## Chymotrypsin elastase family member 2A (APZ42_019734) in Daphnia magna

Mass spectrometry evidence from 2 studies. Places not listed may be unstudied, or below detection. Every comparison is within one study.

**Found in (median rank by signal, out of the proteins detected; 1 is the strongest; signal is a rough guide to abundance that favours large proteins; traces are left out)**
* gut | rank 390 of 5000 (1 study)
* whole body | rank 740 of 4400 (1 study)
* whole organism | rank 1500 of 2300 (1 study)